Mitochondrial fission regulator 2 (Mtfr2) in Mus musculus

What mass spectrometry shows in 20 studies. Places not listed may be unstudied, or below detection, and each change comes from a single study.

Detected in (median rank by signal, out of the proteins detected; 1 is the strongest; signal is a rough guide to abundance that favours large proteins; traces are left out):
  late 1-cell embryo: rank 1400 of 5200 (2 studies, 1300 to 1600)
  late 2-cell embryo: rank 1500 of 5200 (2 studies, 1400 to 1600)
  immortalized bone marrow-derived macrophages: rank 1800 of 5100 (1 study)
  MII oocytes: rank 1900 of 5200 (2 studies, 1800 to 1900)
  oocytes and preimplantation embryos: rank 1500 of 2600 (1 study)
  embryonic stem cells: rank 2700 of 5000 (3 studies, 2300 to 4200)
  oocytes: rank 2300 of 3600 (2 studies, 2300 to 2400)
  MIN6 cells: rank 4200 of 8300 (1 study)
  round spermatids: rank 4500 of 7000 (1 study)
  spermatogonia: rank 4600 of 7300 (1 study)
  IMG microglial cells: rank 5200 of 8300 (1 study)
  spermatocytes: rank 4800 of 7000 (1 study)
  Neuro-2a cells: rank 4900 of 7200 (2 studies, 4600 to 5300)

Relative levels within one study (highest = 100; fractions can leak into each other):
  late 1-cell embryo 100, 4-cell embryo 95, late 2-cell embryo 94, morula 84, down to blastocyst 47

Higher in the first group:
  oocytes isolated from mouse ovaries | postnatal day 5 vs day 2 | 2.5-fold (n=6)
  sorted male germ cells from mouse testis | zygotene vs leptotene spermatocytes | 1.6-fold (n=3)

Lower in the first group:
  in vitro activated cytotoxic T lymphocytes from mouse, maintained in IL-2 | Usp30 knockout vs wild type, both restimulated with anti-CD3 for 4.5 h | 8-fold (n=4)
  mouse macrophages in culture | Neisseria OMVs (50 µg/mL, 24 h) vs PBS | 3.4-fold (n=3)
  cultured primary mouse mast cells | IgE and IL-33 vs untreated | 1.6-fold (n=4)
  cultured primary mouse mast cells | IL-4 and IL-33 vs untreated | 1.5-fold (n=4)
  cultured primary mouse mast cells | IgE, IL-4 and IL-33 vs untreated | 1.9-fold (n=4)
  oocyte-like cells (mini-oocytes) induced in culture from mouse embryonic stem cells vs fully grown oocytes collected from ovaries of mice | 4F mini-oocytes (day 21) vs in vivo fully grown oocytes | 1.7-fold (n=3)
  oocyte-like cells (mini-oocytes) induced in culture from mouse embryonic stem cells vs fully grown oocytes collected from ovaries of mice | 8F mini-oocytes (day 21) vs in vivo fully grown oocytes | 2.3-fold (n=3)
  sorted male germ cells from mouse testis | round spermatids vs late diplotene spermatocytes | 2.2-fold (n=3)

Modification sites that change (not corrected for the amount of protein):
  S317 phosphorylation (Q8VED8): Erk1-knockout, Erk2-null mouse embryonic stem cells expressing analogue-sensitive Erk2 Q103A and inducible cRAF-ErT2 | 4OHT induction of cRAF-ErT2 (2 h) vs non-induced, both with DMSO | 2.1-fold higher (n=3)
  S318 phosphorylation (Q8VED8): Erk1-knockout, Erk2-null mouse embryonic stem cells expressing analogue-sensitive Erk2 Q103A and inducible cRAF-ErT2 | 4OHT induction of cRAF-ErT2 (2 h) vs non-induced, both with DMSO | 2.2-fold higher (n=3)
  S324 phosphorylation (Q8VED8): Erk1-knockout, Erk2-null mouse embryonic stem cells expressing analogue-sensitive Erk2 Q103A and inducible cRAF-ErT2 | 4OHT induction of cRAF-ErT2 (2 h) vs non-induced, both with DMSO | 2.3-fold higher (n=3)